LPC 16:1 (entries 1 to 191 of 382)

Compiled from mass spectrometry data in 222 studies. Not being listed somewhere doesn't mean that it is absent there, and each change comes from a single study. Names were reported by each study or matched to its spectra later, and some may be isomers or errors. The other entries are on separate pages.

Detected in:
  blood plasma (Homo sapiens): 32 studies
  blood serum (Homo sapiens): 18 studies
  liver (Mus musculus): 16 studies
  blood plasma (Mus musculus): 16 studies
  blood serum (Mus musculus): 8 studies
  blood plasma (Rattus norvegicus): 5 studies
  feces (Homo sapiens): 4 studies
  kidney (Mus musculus): 4 studies
  cerebral cortex (Mus musculus): 4 studies
  brain (Mus musculus): 3 studies
  skeletal muscle (Mus musculus): 3 studies
  sciatic nerve (Mus musculus): 3 studies
  lung (Mus musculus): 3 studies
  cecal contents (Mus musculus): 3 studies
  heart (Mus musculus): 3 studies
  blood serum (Rattus norvegicus): 3 studies
  blood serum (Canis lupus familiaris): 2 studies
  head (Drosophila melanogaster): 2 studies
  breast cancer cell lines (Homo sapiens): 2 studies
  kidney cancer cell lines (Homo sapiens): 2 studies
  liver cancer cell lines (Homo sapiens): 2 studies
  prostate cancer cell lines (Homo sapiens): 2 studies
  stomach cancer cell lines (Homo sapiens): 2 studies
  thyroid cancer cells (Homo sapiens): 2 studies
  urinary tract cancer cells (Homo sapiens): 2 studies
  HEK293 cells (Homo sapiens): 2 studies
  AML cell lines (Homo sapiens): 2 studies
  Huh-7 Lok cells (Homo sapiens): 2 studies
  subcutaneous adipose tissue (Homo sapiens): 2 studies
  umbilical cord blood plasma (Homo sapiens): 2 studies
  left ventricle (Homo sapiens): 2 studies
  iPSC-derived microglia (Homo sapiens): 2 studies
  ear skin (Mus musculus): 2 studies
  retina (Mus musculus): 2 studies
  feces (Mus musculus): 2 studies
  basal ganglia (Mus musculus): 2 studies
  cerebellum (Mus musculus): 2 studies
  hippocampus (Mus musculus): 2 studies
  hypothalamus (Mus musculus): 2 studies
  medulla (Mus musculus): 2 studies
  midbrain (Mus musculus): 2 studies
  olfactory bulb (Mus musculus): 2 studies
  pons (Mus musculus): 2 studies
  thalamus (Mus musculus): 2 studies
  lung airways (Mus musculus): 2 studies
  hippocampus (Rattus norvegicus): 2 studies
  hypothalamus (Rattus norvegicus): 2 studies
  colon (Rattus norvegicus): 2 studies
  liver (Rattus norvegicus): 2 studies
  cultured cells (Trypanosoma brucei brucei): 2 studies
  bulb (Allium sativum): 1 study
  leaf (Arabidopsis thaliana): 1 study
  root (Arabidopsis thaliana): 1 study
  blood plasma (Bos taurus): 1 study
  follicular fluid (Bos taurus): 1 study
  blood serum (Bos taurus): 1 study
  duodenum (Canis lupus familiaris): 1 study
  ileum (Canis lupus familiaris): 1 study
  colon (Canis lupus familiaris): 1 study
  rectum (Canis lupus familiaris): 1 study
  blood plasma (Canis lupus familiaris): 1 study
  Abram cells (Canis lupus familiaris): 1 study
  Angus cells (Canis lupus familiaris): 1 study
  Bliley cells (Canis lupus familiaris): 1 study
  C2 cells (Canis lupus familiaris): 1 study
  CML10C2 cells (Canis lupus familiaris): 1 study
  CML6M cells (Canis lupus familiaris): 1 study
  CMT12 cells (Canis lupus familiaris): 1 study
  CMT27 cells (Canis lupus familiaris): 1 study
  CTAC cells (Canis lupus familiaris): 1 study
  Cindy-HSA cells (Canis lupus familiaris): 1 study
  D17 cells (Canis lupus familiaris): 1 study
  DH82 cells (Canis lupus familiaris): 1 study
  Den-HSA cells (Canis lupus familiaris): 1 study
  Gracie cells (Canis lupus familiaris): 1 study
  HMPOS cells (Canis lupus familiaris): 1 study
  Jones cells (Canis lupus familiaris): 1 study
  Kinsey cells (Canis lupus familiaris): 1 study
  McKinley cells (Canis lupus familiaris): 1 study
  Moresco cells (Canis lupus familiaris): 1 study
  Nike cells (Canis lupus familiaris): 1 study
  OS24 cells (Canis lupus familiaris): 1 study
  OSA8 cells (Canis lupus familiaris): 1 study
  PARKS cells (Canis lupus familiaris): 1 study
  SB cells (Canis lupus familiaris): 1 study
  STSA-1 cells (Canis lupus familiaris): 1 study
  Tyler1 cells (Canis lupus familiaris): 1 study
  Tyler2 cells (Canis lupus familiaris): 1 study
  Yamane cells (Canis lupus familiaris): 1 study
  mother bulb (Corydalis yanhusuo): 1 study
  son bulb (Corydalis yanhusuo): 1 study
  skeletal muscle (Danio rerio): 1 study
  fruit (Fragaria x ananassa): 1 study
  whole body (Haemonchus contortus): 1 study
  autonomic ganglia cancer cell lines (Homo sapiens): 1 study
  biliary tract cancer cell lines (Homo sapiens): 1 study
  bone cancer cell lines (Homo sapiens): 1 study
  central nervous system cancer cell lines (Homo sapiens): 1 study
  endometrium cancer cell lines (Homo sapiens): 1 study
  haematopoietic and lymphoid cancer cell lines (Homo sapiens): 1 study
  large intestine cancer cell lines (Homo sapiens): 1 study
  lung cancer cell lines (Homo sapiens): 1 study
  esophagus cancer cell lines (Homo sapiens): 1 study
  ovary cancer cell lines (Homo sapiens): 1 study
  pancreas cancer cell lines (Homo sapiens): 1 study
  pleura cancer cell lines (Homo sapiens): 1 study
  salivary gland cancer cell lines (Homo sapiens): 1 study
  skin cancer cell lines (Homo sapiens): 1 study
  soft tissue cancer cell lines (Homo sapiens): 1 study
  upper aerodigestive tract cancer cell lines (Homo sapiens): 1 study
  urine (Homo sapiens): 1 study
  dried blood spots (Homo sapiens): 1 study
  Huh7 cells (Homo sapiens): 1 study
  GSC 8-11 cells (Homo sapiens): 1 study
  skeletal muscle (Homo sapiens): 1 study
  muscle (Homo sapiens): 1 study
  HT-29 cells (Homo sapiens): 1 study
  B-cell ALL cell lines (Homo sapiens): 1 study
  B-cell lymphoma cell lines (Homo sapiens): 1 study
  CML cell lines (Homo sapiens): 1 study
  Ewing sarcoma cell lines (Homo sapiens): 1 study
  T-cell ALL cell lines (Homo sapiens): 1 study
  T-cell lymphoma cell lines (Homo sapiens): 1 study
  bile duct cancer cell lines (Homo sapiens): 1 study
  chondrosarcoma cell lines (Homo sapiens): 1 study
  colorectal cancer cell lines (Homo sapiens): 1 study
  endometrial cancer cell lines (Homo sapiens): 1 study
  esophageal cancer cell lines (Homo sapiens): 1 study
  giant cell tumor cells (Homo sapiens): 1 study
  glioma cells (Homo sapiens): 1 study
  other leukemia cell lines (Homo sapiens): 1 study
  NSCLC cell lines (Homo sapiens): 1 study
  small cell lung cancer cells (Homo sapiens): 1 study
  Burkitt lymphoma cell lines (Homo sapiens): 1 study
  diffuse large B-cell lymphoma cell lines (Homo sapiens): 1 study
  Hodgkin lymphoma cell lines (Homo sapiens): 1 study
  medulloblastoma cell lines (Homo sapiens): 1 study
  melanoma cell lines (Homo sapiens): 1 study
  mesothelioma cell lines (Homo sapiens): 1 study
  multiple myeloma cells (Homo sapiens): 1 study
  neuroblastoma cell lines (Homo sapiens): 1 study
  osteosarcoma cell lines (Homo sapiens): 1 study
  ovarian cancer cell lines (Homo sapiens): 1 study
  pancreatic cancer cell lines (Homo sapiens): 1 study
  soft tissue sarcoma cells (Homo sapiens): 1 study
  upper aerodigestive cancer cells (Homo sapiens): 1 study
  K562 cells (Homo sapiens): 1 study
  iPSC-derived cardiomyocytes (Homo sapiens): 1 study
  tongue (Homo sapiens): 1 study
  dedifferentiated liposarcoma cells (Homo sapiens): 1 study
  breast milk (Homo sapiens): 1 study
  visceral adipose tissue (Homo sapiens): 1 study
  jejunum lumen (Homo sapiens): 1 study
  liver (Homo sapiens): 1 study
  melanoma xenograft tumor (Homo sapiens with Mus musculus): 1 study
  esophagus (Homo sapiens): 1 study
  22Rv1 cells (Homo sapiens): 1 study
  induced pluripotent stem cells (Homo sapiens): 1 study
  pluripotent stem cells (Homo sapiens): 1 study
  definitive endoderm (Homo sapiens): 1 study
  anterior foregut endoderm (Homo sapiens): 1 study
  lung progenitor cells (Homo sapiens): 1 study
  hepatocytes (Homo sapiens): 1 study
  cord blood plasma (Homo sapiens): 1 study
  bone (Homo sapiens): 1 study
  brain organoids (Homo sapiens): 1 study
  adipose stem cells (Homo sapiens): 1 study
  intestinal lumen (Homo sapiens): 1 study
  HEK293T cells (Homo sapiens): 1 study
  thyroid (Homo sapiens): 1 study
  A375 cells (Homo sapiens): 1 study
  hippocampus (Homo sapiens): 1 study
  HCT116 spheroids (Homo sapiens): 1 study
  HT-29 spheroids (Homo sapiens): 1 study
  MDA-MB-231 cells (Homo sapiens): 1 study
  aortic valve (Homo sapiens): 1 study
  U2OS cells (Homo sapiens): 1 study
  MCF-7 cells (Homo sapiens): 1 study
  T-47D cells (Homo sapiens): 1 study
  A549 cells (Homo sapiens): 1 study
  ARPE-19 cells (Homo sapiens): 1 study
  MIA PaCa-2 cells (Homo sapiens): 1 study
  blood (Homo sapiens): 1 study
  foreskin fibroblasts (Homo sapiens with human cytomegalovirus): 1 study
  Hep3B cells (Homo sapiens): 1 study
  RCC4 cells (Homo sapiens): 1 study
  dorsolateral prefrontal cortex (Homo sapiens): 1 study
  HT-1080 cells (Homo sapiens): 1 study
  glioblastoma stem cells (Homo sapiens): 1 study
  white adipose tissue (Homo sapiens): 1 study
  liver (Macaca fascicularis): 1 study